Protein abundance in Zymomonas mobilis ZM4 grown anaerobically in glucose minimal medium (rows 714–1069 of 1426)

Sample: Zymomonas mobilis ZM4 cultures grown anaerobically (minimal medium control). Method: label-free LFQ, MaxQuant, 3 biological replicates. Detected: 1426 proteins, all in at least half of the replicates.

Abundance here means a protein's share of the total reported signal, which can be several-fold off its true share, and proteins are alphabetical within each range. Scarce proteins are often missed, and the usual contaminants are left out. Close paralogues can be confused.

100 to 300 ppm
gene or accession,name
bioB,Biotin synthase
hpnE,Hydroxysqualene dehydroxylase
infC,Translation initiation factor IF-3
ispE,4-diphosphocytidyl-2-C-methyl-D-erythritol kinase
queA,S-adenosylmethionine:tRNA ribosyltransferase-isomerase
sacC,Extracellular sucrase
xseA,Exodeoxyribonuclease 7 large subunit
ZMO0081,
ZMO0083,Chemotaxis protein CheA
ZMO0114,Glutamine amidotransferase of anthranilate synthase
ZMO0164,Cell division and transport-associated protein TolA
ZMO0191,DSBA oxidoreductase
ZMO0215,5-formyltetrahydrofolate cyclo-ligase
ZMO0226,Short-chain dehydrogenase/reductase SDR
ZMO0236,Iron-sulfur cluster carrier protein
ZMO0297,CNNM transmembrane domain-containing protein
ZMO0298,Uncharacterized protein
ZMO0309,Uncharacterized oxidoreductase YghA
ZMO0313,L-2-amino-thiazoline-4-carboxylic acid hydrolase-like protein
ZMO0442,"HAD-superfamily hydrolase, subfamily IA, variant 3"
ZMO0465,
ZMO0563,chorismate mutase
ZMO0575,Methyltransferase
ZMO0589,
ZMO0602,OmpA/MotB domain protein
ZMO0682,"CRISPR-associated protein, Csy1 family"
ZMO0763,Tetratricopeptide domain protein
ZMO0805,NLP/P60 protein
ZMO0862,Nucleoid-associated protein ZMO0862
ZMO0886,DUF192 domain-containing protein
ZMO0896,PAS domain-containing protein
ZMO0919,diguanylate cyclase
ZMO0920,C-type lysozyme inhibitor domain-containing protein
ZMO0926,Mammalian cell entry related domain protein
ZMO1013,dTTP/UTP pyrophosphatase
ZMO1098,DNA 3'-5' helicase
ZMO1149,Zinc metalloprotease
ZMO1177,Regulatory protein VirG
ZMO1307,Fumarate hydratase class I
ZMO1341,Metalloprotease
ZMO1415,Scaffold protein Nfu/NifU
ZMO1434,LPS-assembly lipoprotein
ZMO1436,DUF3576 domain-containing protein
ZMO1484,UvrD/REP helicase
ZMO1563,Salt-induced outer membrane protein
ZMO1576,Short-chain dehydrogenase/reductase SDR
ZMO1592,Alanine racemase
ZMO1610,Uncharacterized protein
ZMO1673,Aldo/keto reductase
ZMO1710,Signal peptidase I
ZMO1712,Peptidyl-prolyl cis-trans isomerase
ZMO1730,serine O-acetyltransferase
ZMO1790,ABC transporter related protein
ZMO1794,TIGR02300 family protein
ZMO1870,Probable nicotinate-nucleotide pyrophosphorylase [carboxylating]
ZMO1962,histidine kinase
ZMO1976,Secreted protein
ZMO2031,
ZMOp121,
ZMOp221,

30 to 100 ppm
gene,protein name
anmK,Anhydro-N-acetylmuramic acid kinase
atpH,ATP synthase subunit delta
ccmE,Cytochrome c-type biogenesis protein CcmE
clpS,ATP-dependent Clp protease adapter protein ClpS
cysG,Siroheme synthase
dgtP,Deoxyguanosinetriphosphate triphosphohydrolase-like protein
dxs1,1-deoxy-D-xylulose-5-phosphate synthase 1
engB,GTP-binding protein EngB
fmt,Methionyl-tRNA formyltransferase
ftsQ,Cell division protein FtsQ
hisB,Imidazoleglycerol-phosphate dehydratase
infA,Translation initiation factor IF-1
metXA,Homoserine O-acetyltransferase
mnmE,tRNA modification GTPase MnmE
mutM,Formamidopyrimidine-DNA glycosylase
nadK,NAD kinase
nrdR,Transcriptional repressor NrdR
panB2,3-methyl-2-oxobutanoate hydroxymethyltransferase 2
panC,Pantothenate synthetase
phoU,Phosphate-specific transport system accessory protein PhoU homolog
plsX,Phosphate acyltransferase
pyrB,Aspartate carbamoyltransferase catalytic subunit
queC,7-cyano-7-deazaguanine synthase
rbfA,Ribosome-binding factor A
ribH,"6,7-dimethyl-8-ribityllumazine synthase"
rimM,Ribosome maturation factor RimM
rimP,Ribosome maturation factor RimP
rluD,Ribosomal large subunit pseudouridine synthase D
rnc,Ribonuclease 3
rpmC,Large ribosomal subunit protein uL29
rpmD,Large ribosomal subunit protein uL30
rpoH,RNA polymerase sigma factor RpoH
rpsO,Small ribosomal subunit protein uS15
rpsU,Small ribosomal subunit protein bS21
rsfS,Ribosomal silencing factor RsfS
ruvB,Holliday junction branch migration complex subunit RuvB
sacA,Sucrose-6-phosphate hydrolase
secB,Protein-export protein SecB
shc,Squalene--hopene cyclase
smpB,SsrA-binding protein
tatA,Sec-independent protein translocase protein TatA
thyA,Thymidylate synthase
trmB,tRNA (guanine-N(7)-)-methyltransferase
trpC,Indole-3-glycerol phosphate synthase
trpF,N-(5'-phosphoribosyl)anthranilate isomerase
tsaD,tRNA N6-adenosine threonylcarbamoyltransferase
tyrC,Cyclohexadienyl dehydrogenase
ZMO0001,TonB-dependent receptor plug
ZMO0018,
ZMO0022,Cysteine-rich domain-containing protein
ZMO0026,Sel1 domain protein repeat-containing protein
ZMO0030,Glyoxalase/bleomycin resistance protein/dioxygenase
ZMO0035,Ankyrin
ZMO0041,
ZMO0061,Histidine acid phosphatase
ZMO0068,Sel1 domain protein repeat-containing protein
ZMO0070,"Glutaredoxin, GrxB family"
ZMO0085,Methyl-accepting chemotaxis sensory transducer
ZMO0087,Uncharacterized protein
ZMO0110,Glycosyl transferase family 2
ZMO0115,Probable branched-chain-amino-acid aminotransferase
ZMO0125,Cys-tRNA(Pro)/Cys-tRNA(Cys) deacylase
ZMO0137,Sel1 domain protein repeat-containing protein
ZMO0139,Aminoglycoside phosphotransferase
ZMO0143,ABC transporter related protein
ZMO0205,NAD-dependent epimerase/dehydratase
ZMO0219,Helicase domain protein
ZMO0223,Putative auto-transporter adhesin head GIN domain-containing protein
ZMO0224,Methionine biosynthesis protein MetW
ZMO0243,Uncharacterized protein
ZMO0254,Type I secretion system ATPase
ZMO0255,"Type I secretion membrane fusion protein, HlyD family"
ZMO0264,Aspartyl protease
ZMO0275,ABC transporter related protein
ZMO0276,OstA family protein
ZMO0283,Efflux pump membrane transporter
ZMO0285,"RND efflux system, outer membrane lipoprotein, NodT family"
ZMO0305,Stress responsive alpha-beta barrel domain protein
ZMO0306,Glycosyl transferase group 1
ZMO0311,
ZMO0314,Cardiolipin synthase
ZMO0322,Riboflavin biosynthesis protein
ZMO0335,ATPase MipZ
ZMO0341,Short-chain dehydrogenase/reductase SDR
ZMO0346,Ammonium transporter
ZMO0347,
ZMO0351,DNA helicase
ZMO0352,CDP-glycerol:poly(Glycerophosphate) glycerophosphotransferase
ZMO0383,Uncharacterized protein
ZMO0399,Peptidase S74 domain-containing protein
ZMO0419,Phospholipid/glycerol acyltransferase
ZMO0429,Iron-sulfur cluster assembly accessory protein
ZMO0430,Pyrimidine 5'-nucleotidase
ZMO0432,Arginase/agmatinase/formiminoglutamase
ZMO0445,SGNH hydrolase-type esterase domain-containing protein
ZMO0459,"Lipoprotein releasing system, transmembrane protein, LolC/E family"
ZMO0476,Riboflavin biosynthesis protein RibD
ZMO0495,Translocation and assembly module TamB C-terminal domain-containing protein
ZMO0508,GCN5-related N-acetyltransferase
ZMO0511,Uncharacterized acyl-CoA thioester hydrolase ZMO0511
ZMO0537,
ZMO0547,Chloride channel core
ZMO0555,YlxR domain-containing protein
ZMO0561,TonB-dependent receptor plug
ZMO0564,Polyprenyl synthetase
ZMO0565,ATP-dependent helicase HrpB
ZMO0578,Sodium:dicarboxylate symporter
ZMO0621,Negative regulator of flagellin synthesis
ZMO0624,
ZMO0625,Cobyrinic acid ac-diamide synthase
ZMO0628,Glycosyl transferase family 2
ZMO0639,Uncharacterized protein
ZMO0643,Flagellar motor switch protein FliM
ZMO0644,Flagellar motor switch protein FliN
ZMO0651,Flagellar hook-associated protein 2
ZMO0658,Peptidase M20
ZMO0664,Dicarboxylate transport domain-containing protein
ZMO0674,Cupin domain-containing protein
ZMO0681,CRISPR-associated helicase Cas3 family
ZMO0683,"CRISPR-associated protein, Csy2 family"
ZMO0685,"CRISPR-associated protein, Csy4 family"
ZMO0694,YfdX protein
ZMO0716,Polyphosphate kinase-2-related domain-containing protein
ZMO0739,Antibiotic biosynthesis monooxygenase
ZMO0740,CsbD family protein
ZMO0746,SH3-like domain-containing protein
ZMO0752,Histidine phosphotransferase ChpT C-terminal domain-containing protein
ZMO0757,TPR repeat-containing protein
ZMO0758,Isochorismatase hydrolase
ZMO0798,"RND efflux system, outer membrane lipoprotein, NodT family"
ZMO0801,Secretion protein HlyD family protein
ZMO0818,"6-carboxy-5,6,7,8-tetrahydropterin synthase"
ZMO0825,Peptidoglycan glycosyltransferase
ZMO0846,Sodium/hydrogen exchanger
ZMO0850,"Sigma54 specific transcriptional regulator, Fis family"
ZMO0859,Cysteine desulfurase
ZMO0861,
ZMO0864,Cytidine deaminase
ZMO0868,Hopene-associated glycosyltransferase HpnB
ZMO0893,Beta-lactamase
ZMO0902,TonB-dependent receptor
ZMO0904,beta-galactosidase
ZMO0910,ABC transporter related protein
ZMO0915,P-type Cu(+) transporter
ZMO0925,Cold-shock DNA-binding domain protein
ZMO0935,Glutathione S-transferase domain protein
ZMO0951,coproporphyrinogen oxidase
ZMO0961,Cytochrome c class I
ZMO0962,N-acetylglucosamine-6-phosphate deacetylase
ZMO0989,Heat shock protein Hsp20
ZMO0999,Threonylcarbamoyl-AMP synthase
ZMO1005,Methyltransferase
ZMO1006,dihydropteroate synthase
ZMO1007,Uncharacterized protein
ZMO1015,ABC-type transport auxiliary lipoprotein component domain-containing protein
ZMO1017,ABC transporter related protein
ZMO1029,ABC transporter related protein
ZMO1041,NUDIX hydrolase
ZMO1043,LemA family protein
ZMO1055,Diguanylate cyclase/phosphodiesterase
ZMO1056,Polynucleotide adenylyltransferase region
ZMO1063,"Phage shock protein A, PspA"
ZMO1067,Fe-S metabolism associated SufE
ZMO1086,Glucanase
ZMO1087,Lytic murein transglycosylase
ZMO1090,
ZMO1093,"Hydrolase, TatD family"
ZMO1095,MazG family protein
ZMO1099,Double-strand break repair protein AddB
ZMO1105,histidine kinase
ZMO1127,tRNA-dihydrouridine synthase
ZMO1164,Phosphate regulon transcriptional regulatory protein PhoB
ZMO1171,beta-N-acetylhexosaminidase
ZMO1174,Surface antigen (D15)
ZMO1179,Uncharacterized RNA methyltransferase ZMO1179
ZMO1189,2-polyprenylphenol 6-hydroxylase
ZMO1203,
ZMO1207,Nitrilase/cyanide hydratase and apolipoprotein N-acyltransferase
ZMO1235,"Ferric uptake regulator, Fur family"
ZMO1242,Uncharacterized protein ZMO1242
ZMO1248,DUF3617 family protein
ZMO1260,TonB-dependent receptor
ZMO1261,Extracellular solute-binding protein family 3
ZMO1265,Metal-binding protein
ZMO1268,DNA-binding MarR family transcriptional regulator
ZMO1273,Amidohydrolase 3
ZMO1277,
ZMO1284,Gluconate 2-dehydrogenase (Acceptor)
ZMO1287,Glycosyl transferase group 1
ZMO1294,Sugar isomerase (SIS)
ZMO1306,Hemolysin A
ZMO1315,Uncharacterized protein
ZMO1319,Tetratricopeptide repeat protein
ZMO1320,Fmu (Sun) domain protein
ZMO1322,"Two component transcriptional regulator, winged helix family"
ZMO1325,Nucleotide-binding protein ZMO1325
ZMO1328,tRNA/rRNA methyltransferase (SpoU)
ZMO1350,Molybdopterin binding domain protein
ZMO1351,Carboxymethylenebutenolidase
ZMO1352,Inner membrane protein YbhL
ZMO1373,Uncharacterized protein
ZMO1385,Toxic anion resistance family protein
ZMO1386,5-bromo-4-chloroindolyl phosphate hydrolysis protein
ZMO1393,Permease YjgP/YjgQ family protein
ZMO1396,Uncharacterized protein
ZMO1401,Exodeoxyribonuclease III Xth
ZMO1404,"RNA polymerase, sigma-24 subunit, ECF subfamily"
ZMO1432,Fusaric acid resistance protein conserved region
ZMO1449,Mannitol dehydrogenase domain protein
ZMO1462,Thiamine pyrimidine synthase
ZMO1463,TonB-dependent receptor
ZMO1466,Alpha/beta hydrolase fold protein
ZMO1485,Deoxyguanosinetriphosphate triphosphohydrolase
ZMO1504,Stringent starvation protein B
ZMO1520,DUF2093 domain-containing protein
ZMO1521,Uncharacterized protein
ZMO1527,Acriflavin resistance protein
ZMO1530,KpsF/GutQ family protein
ZMO1538,DNA polymerase III subunit alpha
ZMO1541,Ferrous iron transport protein B
ZMO1552,
ZMO1581,Antibiotic biosynthesis monooxygenase
ZMO1602,Acyl-CoA:diacylglycerol acyltransferase
ZMO1612,Toluene tolerance family protein
ZMO1622,
ZMO1650,Beta-lactamase
ZMO1654,
ZMO1669,
ZMO1671,Uncharacterized protein
ZMO1681,Uncharacterized transporter ZMO1681
ZMO1682,Aminotransferase
ZMO1683,"L-asparaginase, type II"
ZMO1688,Folate-binding protein YgfZ
ZMO1699,Exodeoxyribonuclease III Xth
ZMO1701,Outer membrane lipoprotein carrier protein LolA
ZMO1705,Thioredoxin domain protein
ZMO1723,Purine nucleoside phosphorylase
ZMO1728,Uncharacterized protein
ZMO1739,"Signal transduction histidine kinase, LytS"
ZMO1746,Methionine synthase
ZMO1750,Proteinase inhibitor I42 chagasin domain-containing protein
ZMO1766,Mg2 transporter protein CorA family protein
ZMO1772,"NAD(P)H quinone oxidoreductase, PIG3 family"
ZMO1773,Aldo/keto reductase
ZMO1781,MscS Mechanosensitive ion channel
ZMO1801,Integration host factor subunit beta
ZMO1805,phosphoglycolate phosphatase
ZMO1810,
ZMO1815,TonB-dependent siderophore receptor
ZMO1817,FeMo cofactor biosynthesis protein NifB
ZMO1828,Nitrogen fixation protein NifX
ZMO1842,FAD:protein FMN transferase
ZMO1848,Periplasmic binding protein
ZMO1861,2-nitropropane dioxygenase NPD
ZMO1869,Ribonuclease I-like protein
ZMO1872,DUF4230 domain-containing protein
ZMO1873,Glutaredoxin
ZMO1877,Glutamine cyclotransferase
ZMO1887,Isochorismatase hydrolase
ZMO1889,SAM-dependent methyltransferase-like protein
ZMO1890,Mitochondrial processing peptidase-like protein
ZMO1892,Lipoprotein
ZMO1896,
ZMO1898,Sec translocon accessory complex subunit YajC
ZMO1909,DUF177 domain-containing protein
ZMO1917,8-amino-7-oxononanoate synthase
ZMO1918,
ZMO1922,Capsule polysaccharide biosynthesis protein
ZMO1957,Glycosyl transferase group 1
ZMO1958,Uncharacterized protein
ZMO1966,DUF4062 domain-containing protein
ZMO1969,Sel1 domain protein repeat-containing protein
ZMO1984,Aldo/keto reductase
ZMO1986,TonB-dependent receptor plug
ZMO2017,Capsule biosynthesis phosphatase
ZMOp104,
ZMOp123,
ZMOp129,
ZMOp204,
ZMOp215,
ZMOp218,
ZMOp223,
ZMOp409,
ZMOp427,
ZMOp431,

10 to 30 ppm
gene name,protein
def,Peptide deformylase
rmuC,DNA recombination protein RmuC homolog
ZMO0488,Lipoprotein
ZMO0505,Uncharacterized RNA pseudouridine synthase ZMO0505
ZMO0509,Uncharacterized protein
ZMO0613,Flagellar basal-body rod protein FlgC
ZMO1125,histidine kinase
ZMO1391,Diacylglycerol kinase catalytic region
ZMO1439,Nitrilase/cyanide hydratase and apolipoprotein N-acyltransferase
ZMO1553,
ZMO1806,Acetyltransferase